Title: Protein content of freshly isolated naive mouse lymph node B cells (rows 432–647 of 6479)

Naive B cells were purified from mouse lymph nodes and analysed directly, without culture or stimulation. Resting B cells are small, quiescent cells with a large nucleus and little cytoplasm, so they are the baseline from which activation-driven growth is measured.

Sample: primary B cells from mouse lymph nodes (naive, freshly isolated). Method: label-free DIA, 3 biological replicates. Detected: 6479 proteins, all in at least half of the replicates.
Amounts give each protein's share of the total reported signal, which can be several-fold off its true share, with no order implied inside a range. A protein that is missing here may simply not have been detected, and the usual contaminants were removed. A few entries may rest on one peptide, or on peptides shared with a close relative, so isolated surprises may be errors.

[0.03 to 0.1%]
3-ketoacyl-CoA thiolase, mitochondrial (Acaa2)
Long-chain specific acyl-CoA dehydrogenase, mitochondrial (Acadl)
Acetyl-CoA acetyltransferase, mitochondrial (Acat1)
Rho GTPase-activating protein 25 (Arhgap25)
Flavin reductase (NADPH) (Blvrb)
F-actin-capping protein subunit alpha-2 (Capza2)
Chromodomain-helicase-DNA-binding protein 4 (Chd4)
Calponin-3 (Cnn3)
Coronin-1C (Coro1c)
Cytochrome c oxidase subunit 4 isoform 1, mitochondrial (Cox4i1)
Cysteine-rich protein 1 (Crip1)
Cytochrome b-245 chaperone 1 (Cybc1)
Cytochrome c, somatic (Cycs)
S-formylglutathione hydrolase (Esd)
Neutral alpha-glucosidase AB (Ganab)
Glia maturation factor gamma (Gmfg)
Glycerol-3-phosphate dehydrogenase, mitochondrial (Gpd2)
Histone H3.3C (H3-5)
Interleukin enhancer-binding factor 3 (Ilf3)
Inositol 1,4,5-trisphosphate-gated calcium channel ITPR3 (Itpr3)
LIM and SH3 domain protein 1 (Lasp1)
Unconventional myosin-Ic (Myo1c)
NADH-ubiquinone oxidoreductase 75 kDa subunit, mitochondrial (Ndufs1)
Vesicle-fusing ATPase (Nsf)
NSFL1 cofactor p47 (Nsfl1c)
Proteasome subunit alpha type-2 (Psma2)
26S proteasome non-ATPase regulatory subunit 2 (Psmd2)
RNA-binding protein Raly (Raly)
Large ribosomal subunit protein uL24 (Rpl26)
Dolichyl-diphosphooligosaccharide--protein glycosyltransferase subunit 2 (Rpn2)
Small ribosomal subunit protein eS19 (Rps19)
Staphylococcal nuclease domain-containing protein 1 (Snd1)
Sp110 nuclear body protein (Sp110)
Serrate RNA effector molecule homolog (Srrt)
SUN domain-containing protein 2 (Sun2)
Nucleoprotein TPR (Tpr)
Tubulin alpha-4A chain (Tuba4a)
SUMO-activating enzyme subunit 2 (Uba2)
Nucleolar transcription factor 1 (Ubtf)
14-3-3 protein gamma (Ywhag)

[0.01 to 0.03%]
Actin-like protein 6A (Actl6a)
Alpha-adducin (Add1)
Gamma-adducin (Add3)
4-trimethylaminobutyraldehyde dehydrogenase (Aldh9a1)
Acidic leucine-rich nuclear phosphoprotein 32 family member E (Anp32e)
Annexin A11 (Anxa11)
Annexin A7 (Anxa7)
Rho GTPase-activating protein 17 (Arhgap17)
Actin-related protein 2/3 complex subunit 5-like protein (Arpc5l)
Sodium/potassium-transporting ATPase subunit alpha-1 (Atp1a1)
ATP synthase F(1) complex subunit gamma, mitochondrial (Atp5f1c)
ATP synthase F(0) complex subunit f, mitochondrial (Atp5mf)
ATP synthase peripheral stalk subunit b, mitochondrial (Atp5pb)
Tyrosine-protein kinase BAZ1B (Baz1b)
Tyrosine-protein kinase BTK (Btk)
Mitotic checkpoint protein BUB3 (Bub3)
Calpain-1 catalytic subunit (Capn1)
Cell cycle and apoptosis regulator protein 2 (Ccar2)
CD180 antigen (Cd180)
B-cell antigen receptor complex-associated protein alpha chain (Cd79a)
Cell division cycle 5-like protein (Cdc5l)
CUGBP Elav-like family member 2 (Celf2)
UMP-CMP kinase (Cmpk1)
Cytosolic non-specific dipeptidase (Cndp2)
Coatomer subunit beta (Copb1)
Coatomer subunit beta' (Copb2)
Coronin-1B (Coro1b)
Cytochrome c oxidase subunit 6B1 (Cox6b1)
Cytochrome c oxidase subunit 6C (Cox6c)
Copine-1 (Cpne1)
Cleavage and polyadenylation specificity factor subunit 6 (Cpsf6)
Cytoplasmic FMR1-interacting protein 2 (Cyfip2)
DAZ-associated protein 1 (Dazap1)
Dolichyl-diphosphooligosaccharide--protein glycosyltransferase 48 kDa subunit (Ddost)
Probable ATP-dependent RNA helicase DDX46 (Ddx46)
Probable ATP-dependent RNA helicase DDX6 (Ddx6)
Dihydrolipoyl dehydrogenase, mitochondrial (Dld)
G3DnaJ heat shock protein family (Hsp40) member C13 (Dnajc13)
Enoyl-CoA delta isomerase 1, mitochondrial (Eci1)
Eukaryotic translation initiation factor 2 subunit 1 (Eif2s1)
Eukaryotic translation initiation factor 2 subunit 3, Y-linked (Eif2s3y)
Eukaryotic translation initiation factor 3 subunit B (Eif3b)
Eukaryotic translation initiation factor 3 subunit C (Eif3c)
Endoplasmic reticulum resident protein 29 (Erp29)
Electron transfer flavoprotein subunit beta (Etfb)
Ena/VASP-like protein (Evl)
RNA-binding protein EWS (Ewsr1)
Phenylalanine--tRNA ligase alpha subunit (Farsa)
Phenylalanine--tRNA ligase beta subunit (Farsb)
Fatty acid synthase (Fasn)
Peptidyl-prolyl cis-trans isomerase FKBP4 (Fkbp4)
ARF GTPase-activating protein GIT2 (Git2)
Glyoxalase domain-containing protein 4 (Glod4)
Cytokine-like nuclear factor N-PAC (Glyr1)
Aspartate aminotransferase, cytoplasmic (Got1)
Interferon-induced very large GTPase 1 (Gvin1)
H-2 class II histocompatibility antigen, E-B beta chain (H2-Eb1)
Histone deacetylase 1 (Hdac1)
Hepatoma-derived growth factor (Hdgf)
Hexokinase-1 (Hk1)
Non-histone chromosomal protein HMG-17 (Hmgn2)
Heterogeneous nuclear ribonucleoprotein D-like (Hnrnpdl)
Heat shock protein 105 kDa (Hsph1)
Hypoxia up-regulated protein 1 (Hyou1)
Isocitrate dehydrogenase [NAD] subunit alpha, mitochondrial (Idh3a)
Zinc finger protein Aiolos (Ikzf3)
Interleukin enhancer-binding factor 2 (Ilf2)
MICOS complex subunit Mic60 (Immt)
BTB/POZ domain-containing protein KCTD12 (Kctd12)
Leucyl-cystinyl aminopeptidase (Lnpep)
Leucine-rich PPR motif-containing protein, mitochondrial (Lrpprc)
Putative RNA-binding protein Luc7-like 2 (Luc7l2)
Microtubule-actin cross-linking factor 1, isoforms 1/2/3/4 (Macf1)
Mitogen-activated protein kinase 1 (Mapk1)
Microtubule-associated protein RP/EB family member 1 (Mapre1)
Myeloid cell nuclear differentiation antigen-like protein (Mndal)
Metastasis-associated protein MTA2 (Mta2)
C-1-tetrahydrofolate synthase, cytoplasmic (Mthfd1)
Unconventional myosin-Ie (Myo1e)
N-acetylneuraminate-9-phosphate synthase (Nans)
Nucleosome assembly protein 1-like 1 (Nap1l1)
Nck-associated protein 1-like (Nckap1l)
Nucleoside diphosphate kinase A (Nme1)
Serine/threonine-protein kinase PAK 2 (Pak2)
Programmed cell death 6-interacting protein (Pdcd6ip)
Pyruvate dehydrogenase E1 component subunit alpha, somatic form, mitochondrial (Pdha1)
Sister chromatid cohesion protein PDS5 homolog A (Pds5a)
6-phosphogluconolactonase (Pgls)
Phosphopentomutase (Pgm2)
Phosphatidylinositol transfer protein alpha isoform (Pitpna)
DNA-directed RNA polymerase II subunit RPB2 (Polr2b)
Serine/threonine-protein phosphatase 2A catalytic subunit beta isoform (Ppp2cb)
Thioredoxin-dependent peroxide reductase, mitochondrial (Prdx3)
cAMP-dependent protein kinase type I-alpha regulatory subunit (Prkar1a)
Pre-mRNA-processing factor 6 (Prpf6)
Ribose-phosphate pyrophosphokinase 1 (Prps1)
PC4 and SFRS1-interacting protein (Psip1)
Proteasome subunit alpha type-3 (Psma3)
Proteasome subunit alpha type-5 (Psma5)
Proteasome subunit beta type-10 (Psmb10)
Proteasome subunit beta type-2 (Psmb2)
Proteasome subunit beta type-4 (Psmb4)
Proteasome subunit beta type-8 (Psmb8)
26S proteasome regulatory subunit 7 (Psmc2)
26S proteasome non-ATPase regulatory subunit 1 (Psmd1)
26S proteasome non-ATPase regulatory subunit 11 (Psmd11)
26S proteasome non-ATPase regulatory subunit 3 (Psmd3)
Prostaglandin E synthase 3 (Ptges3)
Ras-related protein Rab-14 (Rab14)
Ras-related protein Rab-8A (Rab8a)
E3 SUMO-protein ligase RanBP2 (Ranbp2)
Arginine--tRNA ligase, cytoplasmic (Rars1)
Ribonucleoprotein PTB-binding 1 (Raver1)
Histone-binding protein RBBP4 (Rbbp4)
RNA-binding protein 39 (Rbm39)
Rho-related GTP-binding protein RhoG (Rhog)
Antiviral innate immune response receptor RIG-I (Rigi)
E3 ubiquitin-protein ligase RNF213 (Rnf213)
Large ribosomal subunit protein uL15 (Rpl27a)
Large ribosomal subunit protein eL28 (Rpl28)
Large ribosomal subunit protein eL31 (Rpl31)
Large ribosomal subunit protein eL33 (Rpl35a)
Large ribosomal subunit protein uL6 (Rpl9)
Regulation of nuclear pre-mRNA domain-containing protein 1B (Rprd1b)
Small ribosomal subunit protein eS10 (Rps10)
Small ribosomal subunit protein eS21 (Rps21)
Small ribosomal subunit protein eS26 (Rps26)
Small ribosomal subunit protein eS28 (Rps28)
RNA-splicing ligase RtcB homolog (Rtcb)
SUMO-activating enzyme subunit 1 (Sae1)
Scaffold attachment factor B1 (Safb)
Serine--tRNA ligase, cytoplasmic (Sars1)
Spliceosome associated factor 3, U4/U6 recycling protein (Sart3)
Protein transport protein Sec31A (Sec31a)
Septin-1 (Septin1)
Septin-7 (Septin7)
Splicing factor 1 (Sf1)
Splicing factor 3A subunit 3 (Sf3a3)
Serine hydroxymethyltransferase, mitochondrial (Shmt2)
Mitochondrial 2-oxoglutarate/malate carrier protein (Slc25a11)
SWI/SNF-related matrix-associated actin-dependent regulator of chromatin subfamily A member 4 (Smarca4)
U1 small nuclear ribonucleoprotein 70 kDa (Snrnp70)
U1 small nuclear ribonucleoprotein A (Snrpa)
U2 small nuclear ribonucleoprotein A' (Snrpa1)
Small nuclear ribonucleoprotein-associated protein B (Snrpb)
Small nuclear ribonucleoprotein E (Snrpe)
Serine/arginine repetitive matrix protein 2 (Srrm2)
Serine/arginine-rich splicing factor 4 (Srsf4)
Hsc70-interacting protein (St13)
Serine/threonine-protein kinase 10 (Stk10)
Serine/threonine-protein kinase 24 (Stk24)
Serine/threonine-protein kinase 4 (Stk4)
Transcription elongation factor SPT5 (Supt5h)
Heterogeneous nuclear ribonucleoprotein Q (Syncrip)
Q8TAF15 RNA polymerase II, TATA box binding protein (TBP)-associated factor (Taf15)
Antigen peptide transporter 1 (Tap1)
Transcription elongation regulator 1 (Tcerg1)
Thyroid hormone receptor-associated protein 3 (Thrap3)
Tropomodulin-3 (Tmod3)
DNA topoisomerase 1 (Top1)
Translationally-controlled tumor protein (Tpt1)
Transformer-2 protein homolog beta (Tra2b)
CCA tRNA nucleotidyltransferase 1, mitochondrial (Trnt1)
Twinfilin-2 (Twf2)
Splicing factor U2AF 26 kDa subunit (U2af1l4)
Ubiquitin-conjugating enzyme E2 variant 1 (Ube2v1)
Ubiquitin-like domain-containing CTD phosphatase 1 (Ublcp1)
Ubiquitin carboxyl-terminal hydrolase 7 (Usp7)
Proto-oncogene vav (Vav1)
Non-selective voltage-gated ion channel VDAC1 (Vdac1)
Vacuolar protein sorting-associated protein 35 (Vps35)
Serine/threonine-protein kinase VRK1 (Vrk1)
Tryptophan--tRNA ligase, cytoplasmic (Wars1)
5'-3' exoribonuclease 2 (Xrn2)
Y-box-binding protein 1 (Ybx1)
14-3-3 protein eta (Ywhah)